# Subcellular localization of proteins in human SGBS adipocytes after 14 days of differentiation (1 to 398 of 3589)

SGBS cells are preadipocytes from a patient with Simpson–Golabi–Behmel syndrome that reliably differentiate into white adipocytes when given a pro-adipogenic cocktail. Here, cells differentiated for 14 days were lysed and their organelles separated on a density gradient. Proteins were quantified across the fractions, and each protein was assigned to the compartment whose marker profile it most closely followed.

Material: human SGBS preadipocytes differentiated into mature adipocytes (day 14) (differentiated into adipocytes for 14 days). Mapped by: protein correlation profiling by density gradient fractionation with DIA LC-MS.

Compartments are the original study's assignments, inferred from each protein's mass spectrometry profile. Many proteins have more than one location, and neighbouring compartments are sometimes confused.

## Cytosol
• A0A087WV05, c-Myc-binding protein
• A0A0B4J2A0, Sedoheptulokinase
• A0A3B3IRV1, Histone deacetylase 8
• A0A3B3ISV5, Leucine-rich repeat-containing protein 57
• AACS, Acetoacetyl-CoA synthetase [Q86V21]
• AAGAB, Alpha- and gamma-adaptin-binding protein p34 [Q6PD74]
• AAK1, AP2-associated protein kinase 1 [A0A096LP25]
• AAMDC, Mth938 domain-containing protein [Q9H7C9]
• AAMP, Angio-associated migratory cell protein [Q13685]
• AARSD1, Alanyl-tRNA editing protein Aarsd1 [Q9BTE6]
• AASDHPPT, L-aminoadipate-semialdehyde dehydrogenase-phosphopantetheinyl transferase [Q9NRN7]
• ABCD1, ATP-binding cassette sub-family D member 1 [P33897]	annotated in UniProt as peroxisome and mitochondrion
• ABCF3, ATP-binding cassette sub-family F member 3 [Q9NUQ8]
• ABHD14A-ACY1, Aminoacylase-1 [A0A1B0GW23]
• ABHD14B, Putative protein-lysine deacylase ABHD14B [Q96IU4]
• ABLIM2, Actin-binding LIM protein 2 [Q6H8Q1]
• ABRACL, Costars family protein ABRACL [Q9P1F3]
• ABRAXAS2, BRISC complex subunit Abraxas 2 [Q15018]
• ACAT2, Acetyl-CoA acetyltransferase, cytosolic [Q9BWD1]
• ACBD6, Acyl-CoA-binding domain-containing protein 6 [Q9BR61]
• ACIN1, Apoptotic chromatin condensation inducer in the nucleus [Q9UKV3]	annotated in UniProt as nucleus and nucleoplasm
• ACO1, Cytoplasmic aconitate hydratase [P21399]
• ACOT7, Cytosolic acyl coenzyme A thioester hydrolase [O00154]
• ACP1, Low molecular weight phosphotyrosine protein phosphatase [P24666]
• ACSS2, Acetyl-coenzyme A synthetase, cytoplasmic [Q9NR19]
• ACTA2, Actin, aortic smooth muscle [P62736]
• ACTBL2, Beta-actin-like protein 2 [Q562R1]
• ACTN1, Alpha-actinin-1 [P12814]
• ACTN2, F-actin cross-linking protein [A0A494C060]
• ACTN4, Alpha-actinin-4 [O43707]
• ACYP1, Acylphosphatase-1 [P07311]
• ACYP2, Acylphosphatase-2 [P14621]
• ADA, Adenosine deaminase [P00813]
• ADH1B, All-trans-retinol dehydrogenase [NAD(+)] ADH1B [P00325]
• ADH5, Alcohol dehydrogenase class-3 [P11766]
• ADI1, Acireductone dioxygenase [Q9BV57]
• ADISSP, Adipose-secreted signaling protein [Q9GZN8]	annotated in UniProt as secreted
• ADK, Adenosine kinase [P55263]
• ADO, 2-aminoethanethiol dioxygenase [Q96SZ5]
• ADPRH, ADP-ribosylhydrolase ARH1 [P54922]
• ADPRM, Manganese-dependent ADP-ribose/CDP-alcohol diphosphatase [Q3LIE5]
• ADPRS, ADP-ribosylhydrolase ARH3 [Q9NX46]
• ADSS1, Adenylosuccinate synthetase isozyme 1 [Q8N142]
• ADSS2, Adenylosuccinate synthetase isozyme 2 [P30520]
• AGFG2, Arf-GAP domain and FG repeat-containing protein 2 [O95081]
• AGPAT1, 1-acyl-sn-glycerol-3-phosphate acyltransferase alpha [Q99943]	annotated in UniProt as endoplasmic reticulum
• AGRN, Agrin [O00468]	annotated in UniProt as secreted and extracellular space
• AHCY, Adenosylhomocysteinase [P23526]
• AHCYL1, S-adenosylhomocysteine hydrolase-like protein 1 [O43865]
• AHSA1, Activator of 90 kDa heat shock protein ATPase homolog 1 [O95433]
• AIDA, Axin interactor, dorsalization-associated protein [Q96BJ3]
• AIP, AH receptor-interacting protein [O00170]
• AIRIM, AFG2-interacting ribosome maturation factor [Q9NX04]
• AK1, Adenylate kinase isoenzyme 1 [P00568]
• AKAP17A, A-kinase anchor protein 17A [Q02040]	annotated in UniProt as nucleus
• AKR1A1, Aldo-keto reductase family 1 member A1 [P14550]
• AKR1B1, Aldo-keto reductase family 1 member B1 [P15121]
• AKR1B10, Aldo-keto reductase family 1 member B10 [O60218]	annotated in UniProt as lysosome and secreted
• AKR1C2, Aldo-keto reductase family 1 member C2 [P52895]
• AKR1C3, Aldo-keto reductase family 1 member C3 [A0A0A0MSS8]
• AKR7A2, Aflatoxin B1 aldehyde reductase member 2 [O43488]
• AKT1, RAC-alpha serine/threonine-protein kinase [P31749]
• AKT2, RAC-beta serine/threonine-protein kinase [P31751]
• ALDOA, Fructose-bisphosphate aldolase A [P04075]
• ALDOC, Fructose-bisphosphate aldolase C [P09972]
• AMPH, Amphiphysin [P49418]
• ANKIB1, Ankyrin repeat and IBR domain-containing protein 1 [Q9P2G1]
• ANKMY2, Ankyrin repeat and MYND domain-containing protein 2 [Q8IV38]	annotated in UniProt as cell projection and cilium
• ANKRD40, Ankyrin repeat domain-containing protein 40 [Q6AI12]
• ANP32A, Acidic leucine-rich nuclear phosphoprotein 32 family member A [P39687]
• ANXA1, Annexin A1 [P04083]
• ANXA11, Annexin A11 [P50995]
• ANXA3, Annexin A3 [P12429]
• ANXA4, Annexin A4 [P09525]	annotated in UniProt as zymogen granule membrane
• ANXA5, Annexin A5 [P08758]
• ANXA6, Annexin A6 [P08133]
• ANXA7, Annexin A7 [P20073]
• AOX1, Aldehyde oxidase [Q06278]
• AP4E1, AP-4 complex subunit epsilon-1 [Q9UPM8]	annotated in UniProt as Golgi
• AP5M1, AP-5 complex subunit mu-1 [Q9H0R1]
• AP5S1, AP-5 complex subunit sigma-1 [Q9NUS5]
• AP5Z1, AP-5 complex subunit zeta-1 [O43299]
• APBB1IP, Amyloid beta A4 precursor protein-binding family B member 1-interacting protein [Q7Z5R6]
• APIP, Methylthioribulose-1-phosphate dehydratase [Q96GX9]
• APPL1, DCC-interacting protein 13-alpha [Q9UKG1]
• APPL2, DCC-interacting protein 13-beta [Q8NEU8]
• APRT, Adenine phosphoribosyltransferase [P07741]
• ARAF, Serine/threonine-protein kinase A-Raf [P10398]
• ARF3, ADP-ribosylation factor 3 [P61204]
• ARF4, ADP-ribosylation factor 4 [P18085]	annotated in UniProt as Golgi and membrane
• ARF5, ADP-ribosylation factor 5 [P84085]
• ARFGAP1, ADP-ribosylation factor GTPase-activating protein 1 [Q8N6T3]
• ARFGAP2, ADP-ribosylation factor GTPase-activating protein 2 [Q8N6H7]
• ARFGAP3, ADP-ribosylation factor GTPase-activating protein 3 [Q9NP61]
• ARFIP1, Arfaptin-1 [P53367]	annotated in UniProt as Golgi
• ARFIP2, ADP ribosylation factor interacting protein 2 [A0A087X1E4]
• ARHGAP1, Rho GTPase-activating protein 1 [Q07960]
• ARHGAP17, Rho GTPase-activating protein 17 [Q68EM7]
• ARHGAP18, Rho GTPase-activating protein 18 [Q8N392]
• ARHGAP35, Rho GTPase-activating protein 35 [Q9NRY4]
• ARHGDIA, Rho GDP-dissociation inhibitor 1 [P52565]
• ARHGEF1, Rho guanine nucleotide exchange factor 1 [Q92888]
• ARHGEF11, Rho guanine nucleotide exchange factor 11 [O15085]
• ARL3, ADP-ribosylation factor-like protein 3 [P36405]
• ARL6, ADP-ribosylation factor-like protein 6 [Q9H0F7]
• ARMC1, Armadillo repeat-containing protein 1 [Q9NVT9]
• ARMH3, Armadillo-like helical domain-containing protein 3 [Q5T2E6]
• ARMT1, Damage-control phosphatase ARMT1 [Q9H993]
• ARPC3, Actin-related protein 2/3 complex subunit 3 [O15145]
• ARPC4, Actin-related protein 2/3 complex subunit 4 [P59998]
• ARPC5, Actin-related protein 2/3 complex subunit 5 [O15511]
• ARRB1, Beta-arrestin-1 [P49407]
• ASAP1, ArfGAP with SH3 domain, ankyrin repeat and PH domain 1 [A0A0A0MRE5]
• ASAP3, Arf-GAP with SH3 domain, ANK repeat and PH domain-containing protein 3 [Q8TDY4]
• ASNS, Asparagine synthetase [glutamine-hydrolyzing] [P08243]
• ASPSCR1, Tether containing UBX domain for GLUT4 [Q9BZE9]
• ASS1, Argininosuccinate synthase [P00966]
• ATG101, Autophagy-related protein 101 [Q9BSB4]
• ATG12, Ubiquitin-like protein ATG12 [O94817]
• ATG13, Autophagy-related protein 13 [O75143]
• ATG3, Ubiquitin-like-conjugating enzyme ATG3 [Q9NT62]
• ATG5, Autophagy protein 5 [Q9H1Y0]
• ATG7, Ubiquitin-like modifier-activating enzyme ATG7 [O95352]
• ATIC, Bifunctional purine biosynthesis protein ATIC [P31939]
• ATOX1, Copper transport protein ATOX1 [O00244]
• ATP1B1, Sodium/potassium-transporting ATPase subunit beta-1 [P05026]	annotated in UniProt as cell membrane and apical cell membrane
• ATP6V1C1, V-type proton ATPase subunit C 1 [P21283]
• ATP6V1E1, V-type proton ATPase subunit E 1 [P36543]
• ATP6V1F, V-type proton ATPase subunit F [Q16864]
• ATP6V1G1, V-type proton ATPase subunit G 1 [O75348]	annotated in UniProt as apical cell membrane
• ATP8B1, Phospholipid-transporting ATPase IC [O43520]	annotated in UniProt as cell membrane and apical cell membrane
• ATXN10, Ataxin-10 [Q9UBB4]
• AVL9, Late secretory pathway protein AVL9 homolog [Q8NBF6]	annotated in UniProt as recycling endosome and membrane
• BAG3, BAG family molecular chaperone regulator 3 [O95817]
• BAG4, BAG family molecular chaperone regulator 4 [O95429]
• BAG5, BAG family molecular chaperone regulator 5 [Q9UL15]
• BARGIN, Bargin [Q6ZT62]
• BAX, Apoptosis regulator BAX [Q07812]
• BCAR1, Breast cancer anti-estrogen resistance protein 1 [P56945]
• BCAR3, Breast cancer anti-estrogen resistance protein 3 [O75815]
• BCAS3, BCAS3 microtubule associated cell migration factor [Q9H6U6]
• BCCIP, BRCA2 and CDKN1A-interacting protein [Q9P287]
• BCL10, B-cell lymphoma/leukemia 10 [A0A087WWW9]
• BCR, Breakpoint cluster region protein [P11274]	annotated in UniProt as postsynaptic density and cell projection
• BECN1, Beclin-1 [Q14457]
• BICD2, Protein bicaudal D homolog 2 [Q8TD16]
• BID, BH3-interacting domain death agonist [P55957]
• BIN1, Myc box-dependent-interacting protein 1 [O00499]
• BLMH, Bleomycin hydrolase [Q13867]
• BLTP3A, Bridge-like lipid transfer protein family member 3A [Q6BDS2]	annotated in UniProt as late endosome
• BLVRA, Biliverdin reductase A [P53004]
• BLVRB, Flavin reductase (NADPH) [P30043]
• BOD1L1, Biorientation of chromosomes in cell division protein 1-like 1 [Q8NFC6]	annotated in UniProt as chromosome
• BOLA2-SMG1P6, BOLA2-SMG1P6 readthrough [A0A087WZT3]
• BPGM, Bisphosphoglycerate mutase [P07738]
• BPNT1, 3'(2'),5'-bisphosphate nucleotidase 1 [O95861]
• BRAF, non-specific serine/threonine protein kinase [A0A2R8Y8E0]
• BRAT1, Integrator complex assembly factor BRAT1 [Q6PJG6]
• BRK1, Protein BRICK1 [Q8WUW1]
• BROX, BRO1 domain-containing protein BROX [Q5VW32]	annotated in UniProt as nucleus
• BSDC1, BSD domain-containing protein 1 [Q9NW68]
• C11orf54, Ester hydrolase C11orf54 [Q9H0W9]
• C15orf38-AP3S2, Arpin [A0A0A6YYH1]
• C19orf12, Protein C19orf12 [Q9NSK7]
• C19orf53, Chromosome 19 open reading frame 53 [A0A0A0MQS3]
• C1orf198, Uncharacterized protein C1orf198 [Q9H425]
• C1orf50, Uncharacterized protein C1orf50 [Q9BV19]
• C7orf25, UPF0415 protein C7orf25 [Q9BPX7]
• C9orf78, Splicing factor C9orf78 [Q9NZ63]	annotated in UniProt as nucleus and chromosome
• CAB39L, Calcium binding protein 39 like [Q5TAW7]
• CACYBP, Calcyclin-binding protein [Q9HB71]
• CALB2, Calretinin [P22676]	annotated in UniProt as synapse and cell projection
• CALCOCO2, Calcium-binding and coiled-coil domain-containing protein 2 [Q13137]
• CALM1, Calmodulin-1 [P0DP23]
• CAMK1, Calcium/calmodulin-dependent protein kinase type 1 [Q14012]
• CAMKK2, Calcium/calmodulin-dependent protein kinase kinase 2 [Q96RR4]
• CAMSAP2, Calmodulin-regulated spectrin-associated protein 2 [Q08AD1]
• CAND1, Cullin-associated NEDD8-dissociated protein 1 [Q86VP6]
• CAND2, Cullin-associated NEDD8-dissociated protein 2 [O75155]	annotated in UniProt as nucleus
• CAPG, Macrophage-capping protein [P40121]
• CAPN1, Calpain-1 catalytic subunit [P07384]
• CAPN2, Calpain-2 catalytic subunit [P17655]
• CAPNS1, Calpain small subunit 1 [A0A0C4DGQ5]
• CARM1, Histone-arginine methyltransferase CARM1 [Q86X55]
• CARS1, Cysteine--tRNA ligase, cytoplasmic [P49589]
• CASP3, Caspase-3 [P42574]
• CASP6, Caspase-6 [P55212]
• CASP7, Caspase-7 [P55210]
• CAT, Catalase [P04040]	annotated in UniProt as peroxisome
• CBFB, Core-binding factor subunit beta [Q13951]	annotated in UniProt as nucleus
• CBL, E3 ubiquitin-protein ligase CBL [A0A0U1RQX8]
• CBR1, Carbonyl reductase [NADPH] 1 [P16152]
• CBR3, Carbonyl reductase [NADPH] 3 [O75828]
• CBX3, Chromobox protein homolog 3 [Q13185]	annotated in UniProt as nucleus
• CC2D1A, Coiled-coil and C2 domain-containing protein 1A [Q6P1N0]
• CCDC25, Coiled-coil domain-containing protein 25 [Q86WR0]	annotated in UniProt as cell membrane and endomembrane system
• CCDC32, Coiled-coil domain-containing protein 32 [Q9BV29]	annotated in UniProt as membrane and coated pit
• CCDC43, Coiled-coil domain-containing protein 43 [Q86WV7]
• CCDC50, Coiled-coil domain-containing protein 50 [Q8IVM0]
• CCDC8, Coiled-coil domain-containing protein 8 [Q9H0W5]
• CCDC85B, Coiled-coil domain-containing protein 85B [Q15834]
• CCDC9, Coiled-coil domain containing 9 [A0A2R8Y4Z8]
• CCDC97, Coiled-coil domain-containing protein 97 [Q96F63]	annotated in UniProt as nucleus
• CCM2, CCM2 scaffold protein [A0A0A0MT72]
• CCS, Copper chaperone for superoxide dismutase [O14618]
• CD2BP2, CD2 antigen cytoplasmic tail-binding protein 2 [O95400]
• CDC123, Translation initiation factor eIF2 assembly protein [O75794]
• CDC34, Ubiquitin-conjugating enzyme E2 R1 [P49427]
• CDC37, Hsp90 co-chaperone Cdc37 [Q16543]
• CDC37L1, Hsp90 co-chaperone Cdc37-like 1 [Q7L3B6]
• CDC42, Cell division control protein 42 homolog [P60953]
• CDC42EP2, Cdc42 effector protein 2 [O14613]
• CDK4, Cyclin-dependent kinase 4 [P11802]
• CDK5, Cyclin-dependent kinase 5 [Q00535]
• CDK6, Cyclin-dependent kinase 6 [Q00534]
• CDKN2A, Cyclin-dependent kinase inhibitor 2A [P42771]
• CDR2L, Cerebellar degeneration-related protein 2-like [Q86X02]
• CEP350, Centrosome-associated protein 350 [Q5VT06]
• CFAP410, Cilia- and flagella-associated protein 410 [O43822]
• CFL1, Cofilin-1 [P23528]
• CHKA, Choline kinase alpha [P35790]
• CHM, Rab proteins geranylgeranyltransferase component A 1 [P24386]
• CHMP2A, Charged multivesicular body protein 2a [O43633]	annotated in UniProt as late endosome membrane and nucleus
• CHMP4B, Charged multivesicular body protein 4b [Q9H444]
• CHMP7, Charged multivesicular body protein 7 [Q8WUX9]
• CHORDC1, Cysteine and histidine-rich domain-containing protein 1 [Q9UHD1]
• CHUK, Inhibitor of nuclear factor kappa-B kinase subunit alpha [O15111]
• CIAO1, Probable cytosolic iron-sulfur protein assembly protein CIAO1 [O76071]
• CIAO3, Cytosolic iron-sulfur assembly component 3 [Q9H6Q4]
• CKB, Creatine kinase B-type [P12277]
• CKS1B, Cyclin-dependent kinases regulatory subunit 1 [P61024]
• CLIC1, Chloride intracellular channel protein 1 [O00299]
• CLIP1, CAP-Gly domain-containing linker protein 1 [P30622]
• CLNS1A, Methylosome subunit pICln [P54105]
• CLTA, Clathrin light chain A [P09496]
• CLTB, Clathrin light chain B [P09497]
• CLUH, Clustered mitochondria protein homolog [A0A494C0R8]
• CMBL, Carboxymethylenebutenolidase homolog [Q96DG6]
• CMPK1, UMP-CMP kinase [P30085]
• CNBP, CCHC-type zinc finger nucleic acid binding protein [P62633]
• CNDP2, Cytosolic non-specific dipeptidase [Q96KP4]
• CNN2, Calponin-2 [Q99439]
• CNN3, Calponin-3 [Q15417]
• CNRIP1, CB1 cannabinoid receptor-interacting protein 1 [Q96F85]
• COASY, Bifunctional coenzyme A synthase [Q13057]
• COG3, Conserved oligomeric Golgi complex subunit 3 [Q96JB2]	annotated in UniProt as Golgi
• COL16A1, Collagen alpha-1(XVI) chain [Q07092]	annotated in UniProt as secreted and extracellular space
• COL5A1, Collagen alpha-1(V) chain [P20908]	annotated in UniProt as secreted and extracellular space
• COMMD1, COMM domain-containing protein 1 [Q8N668]
• COMMD10, COMM domain-containing protein 10 [Q9Y6G5]
• COMMD8, COMM domain-containing protein 8 [Q9NX08]
• COMMD9, COMM domain-containing protein 9 [Q9P000]
• COPRS, Coordinator of PRMT5 and differentiation stimulator [Q9NQ92]	annotated in UniProt as nucleus
• COPS4, COP9 signalosome complex subunit 4 [Q9BT78]
• COPS7A, COP9 signalosome complex subunit 7a [Q9UBW8]
• COPS8, COP9 signalosome complex subunit 8 [Q99627]
• COPZ2, Coatomer subunit zeta-2 [Q9P299]
• COTL1, Coactosin-like protein [Q14019]
• CPNE3, Copine-3 [O75131]
• CPPED1, Serine/threonine-protein phosphatase CPPED1 [Q9BRF8]
• CPS1, Carbamoyl-phosphate synthase [ammonia], mitochondrial [P31327]	annotated in UniProt as mitochondrion and nucleus
• CPSF6, Cleavage and polyadenylation specificity factor subunit 6 [Q16630]
• CPSF7, Cleavage and polyadenylation specificity factor subunit 7 [Q8N684]
• CRABP2, Cellular retinoic acid-binding protein 2 [P29373]
• CRADD, Death domain-containing protein CRADD [P78560]
• CREBZF, CREB/ATF bZIP transcription factor [Q9NS37]	annotated in UniProt as nucleus
• CRIP1, Cysteine-rich protein 1 [P50238]
• CRK, Adapter molecule crk [P46108]
• CRKL, Crk-like protein [P46109]
• CRTC2, CREB-regulated transcription coactivator 2 [Q53ET0]
• CRYAB, Alpha-crystallin B chain [P02511]
• CRYBG3, Very large A-kinase anchor protein [Q68DQ2]
• CRYL1, L-gulonate 3-dehydrogenase [A0A2R8Y4K2]
• CRYZL1, Quinone oxidoreductase-like protein 1 [O95825]	annotated in UniProt as early endosome
• CSAD, Cysteine sulfinic acid decarboxylase [Q9Y600]
• CSDE1, Cold shock domain-containing protein E1 [O75534]
• CSE1L, Exportin-2 [P55060]
• CSK, Tyrosine-protein kinase CSK [P41240]
• CSNK2B, Casein kinase II subunit beta [P67870]	annotated in UniProt as nucleus
• CSRP1, Cysteine and glycine-rich protein 1 [P21291]	annotated in UniProt as nucleus
• CSTB, Cystatin-B [P04080]
• CSTF2T, Cleavage stimulation factor subunit 2 tau variant [Q9H0L4]	annotated in UniProt as nucleus
• CTH, Cystathionine gamma-lyase [P32929]
• CTIF, CBP80/20-dependent translation initiation factor [O43310]
• CTPS1, CTP synthase 1 [P17812]
• CTPS2, CTP synthase 2 [Q9NRF8]
• CTTNBP2NL, CTTNBP2 N-terminal-like protein [Q9P2B4]
• CUL5, Cullin-5 [Q93034]	annotated in UniProt as nucleus
• CUTA, Protein CutA [O60888]
• CUTC, Copper homeostasis protein cutC homolog [Q9NTM9]
• CWC27, Spliceosome-associated protein CWC27 homolog [Q6UX04]	annotated in UniProt as nucleus
• CWF19L1, CWF19-like protein 1 [Q69YN2]
• CYLD, Ubiquitin carboxyl-terminal hydrolase CYLD [Q9NQC7]
• CYRIB, CYFIP-related Rac1 interactor B [Q9NUQ9]	annotated in UniProt as membrane and mitochondrion
• CZIB, CXXC motif containing zinc binding protein [Q9NWV4]
• DBI, Acyl-CoA-binding protein [P07108]	annotated in UniProt as endoplasmic reticulum and Golgi
• DBNL, Drebrin-like protein [Q9UJU6]
• DBR1, Lariat debranching enzyme [Q9UK59]	annotated in UniProt as nucleus
• DCAF16, DDB1- and CUL4-associated factor 16 [Q9NXF7]	annotated in UniProt as nucleus
• DCAF7, DDB1- and CUL4-associated factor 7 [P61962]
• DCPS, m7GpppX diphosphatase [Q96C86]
• DCTD, Deoxycytidylate deaminase [P32321]
• DCUN1D1, DCN1-like protein 1 [Q96GG9]
• DCUN1D4, DCN1-like protein 4 [Q92564]	annotated in UniProt as nucleus
• DDAH1, N(G),N(G)-dimethylarginine dimethylaminohydrolase 1 [O94760]
• DDAH2, Putative hydrolase DDAH2 [O95865]
• DDT, D-dopachrome decarboxylase [P30046]
• DDX39B, Spliceosome RNA helicase DDX39B [Q13838]
• DENR, Density-regulated protein [O43583]
• DESI1, Desumoylating isopeptidase 1 [Q6ICB0]
• DFFA, DNA fragmentation factor subunit alpha [O00273]
• DGKZ, Diacylglycerol kinase zeta [Q13574]
• DHPS, Deoxyhypusine synthase [P49366]
• DHX32, Putative pre-mRNA-splicing factor ATP-dependent RNA helicase DHX32 [Q7L7V1]	annotated in UniProt as nucleus and mitochondrion
• DHX57, Putative ATP-dependent RNA helicase DHX57 [Q6P158]
• DIAPH2, Protein diaphanous homolog 2 [O60879]
• DIP2A, Disco interacting protein 2 homolog A [A0A494C143]
• DIS3L2, DIS3-like exonuclease 2 [Q8IYB7]
• DNAAF5, Dynein axonemal assembly factor 5 [Q86Y56]
• DNAAF9, Dynein axonemal assembly factor 9 [Q5TEA3]
• DNAJB1, DnaJ homolog subfamily B member 1 [P25685]
• DNAJB2, DnaJ homolog subfamily B member 2 [P25686]
• DNAJC7, DnaJ heat shock protein family (Hsp40) member C7 [A0A6I8PS32]
• DNAJC8, DnaJ homolog subfamily C member 8 [O75937]	annotated in UniProt as nucleus
• DNAJC9, DnaJ homolog subfamily C member 9 [Q8WXX5]
• DNMT3A, DNA (cytosine-5)-methyltransferase 3A [Q9Y6K1]
• DOHH, Deoxyhypusine hydroxylase [Q9BU89]
• DPP3, Dipeptidyl peptidase 3 [Q9NY33]
• DPYD, Dihydropyrimidine dehydrogenase [NADP(+)] [Q12882]
• DPYSL2, Dihydropyrimidinase-related protein 2 [A0A1C7CYX9]
• DPYSL3, Dihydropyrimidinase-related protein 3 [Q14195]
• DRG2, Developmentally-regulated GTP-binding protein 2 [P55039]
• DST, Dystonin [Q03001]
• DTD1, D-aminoacyl-tRNA deacylase 1 [Q8TEA8]
• DTD2, D-aminoacyl-tRNA deacylase 2 [Q96FN9]
• DTNBP1, Dysbindin [Q96EV8]
• DUS2, tRNA-dihydrouridine(20) synthase [NAD(P)+]-like [Q9NX74]
• DUS3L, tRNA-dihydrouridine(47) synthase [NAD(P)(+)]-like [Q96G46]
• DUSP23, Dual specificity protein phosphatase 23 [Q9BVJ7]
• DUSP3, Dual specificity protein phosphatase 3 [P51452]
• DVL2, Segment polarity protein dishevelled homolog DVL-2 [O14641]
• DVL3, Segment polarity protein dishevelled homolog DVL-3 [Q92997]
• ECD, Protein ecdysoneless homolog [O95905]
• EEA1, Early endosome antigen 1 [Q15075]
• EEF1A1, Elongation factor 1-alpha 1 [P68104]
• EEF1A2, Eukaryotic translation elongation factor 1 alpha 2 [A0A2U3TZH3]
• EEF1B2, Elongation factor 1-beta [P24534]
• EFHD2, EF-hand domain-containing protein D2 [Q96C19]	annotated in UniProt as membrane raft
• EHBP1, EH domain-binding protein 1 [Q8NDI1]
• EHD2, EH domain-containing protein 2 [Q9NZN4]
• EHD4, EH domain-containing protein 4 [Q9H223]	annotated in UniProt as early endosome membrane and recycling endosome membrane
• EIF4EBP1, Eukaryotic translation initiation factor 4E-binding protein 1 [Q13541]
• EIF4EBP2, Eukaryotic translation initiation factor 4E-binding protein 2 [Q13542]
• EIF4H, Eukaryotic translation initiation factor 4H [Q15056]
• EIF5, Eukaryotic translation initiation factor 5 [P55010]
• ELOB, Elongin-B [Q15370]	annotated in UniProt as nucleus
• ELOC, Elongin-C [Q15369]	annotated in UniProt as nucleus
• ELP2, Elongator complex protein 2 [Q6IA86]
• EML2, Echinoderm microtubule-associated protein-like 2 [O95834]
• ENAH, Protein enabled homolog [Q8N8S7]
• ENO1, Alpha-enolase [P06733]
• ENO2, Gamma-enolase [P09104]
• ENOPH1, Enolase-phosphatase E1 [Q9UHY7]
• ENSA, Alpha-endosulfine [O43768]
• EPB41L5, Band 4.1-like protein 5 [Q9HCM4]
• EPM2AIP1, EPM2A-interacting protein 1 [Q7L775]	annotated in UniProt as endoplasmic reticulum
• EPS15, Epidermal growth factor receptor substrate 15 [P42566]
• EPS15L1, Epidermal growth factor receptor substrate 15-like 1 [Q9UBC2]	annotated in UniProt as cell membrane and nucleus
• EPS8, Epidermal growth factor receptor kinase substrate 8 [A0A2R8YE63]
• EPS8L2, Epidermal growth factor receptor kinase substrate 8-like protein 2 [A0A3B3ISQ4]
• ERC1, ELKS/Rab6-interacting/CAST family member 1 [Q8IUD2]
• ESD, S-formylglutathione hydrolase [P10768]
• EVI5L, EVI5-like protein [Q96CN4]
• EWSR1, RNA-binding protein EWS [Q01844]
• EXOSC6, Exosome complex component MTR3 [Q5RKV6]
• EZR, Ezrin [P15311]
• F8A1, 40-kDa huntingtin-associated protein [P23610]
• FABP3, Fatty acid-binding protein, heart [P05413]
• FABP5, Fatty acid-binding protein 5 [Q01469]
• FADD, FAS-associated death domain protein [Q13158]
• FAF1, FAS-associated factor 1 [Q9UNN5]	annotated in UniProt as nucleus
• FAH, Fumarylacetoacetase [P16930]
• FAIM, Fas apoptotic inhibitory molecule 1 [Q9NVQ4]
• FAM110B, Protein FAM110B [Q8TC76]
• FAM114A1, Protein NOXP20 [Q8IWE2]
• FBXL15, F-box/LRR-repeat protein 15 [A0A0C4DFV0]
• FBXL18, F-box/LRR-repeat protein 18 [Q96ME1]
• FBXL8, F-box/LRR-repeat protein 8 [Q96CD0]
• FBXO42, F-box only protein 42 [Q6P3S6]
• FCSK, L-fucose kinase [Q8N0W3]
• FDPS, Farnesyl pyrophosphate synthase [P14324]
• FERMT2, Fermitin family homolog 2 [Q96AC1]
• FEZ2, Fasciculation and elongation protein zeta-2 [Q9UHY8]
• FGGY, FGGY carbohydrate kinase domain-containing protein [A0A0U1RRB9]
• FHIP2B, FHF complex subunit HOOK-interacting protein 2B [Q86V87]
• FHL1, Four and a half LIM domains protein 1 [Q13642]
• FHL2, Four and a half LIM domains protein 2 [Q14192]
• FHL3, Four and a half LIM domains protein 3 [Q13643]

Most assignments fit textbook locations: lysosomal hydrolases such as GAA, NAGLU and DNASE2 sort with LAMP2, BCKDHB and the respiratory-chain subunit NDUFA8 sort to mitochondria, and peroxisomal beta-oxidation enzymes such as ACOX2 and DECR2 sort to peroxisomes. Each protein is given a single best-matching compartment, so proteins that shuttle or sit at several sites are reduced to one location. Some calls reflect co-sedimentation rather than true residence, for example some cytoskeletal or RNA-binding proteins placed with ribosomes.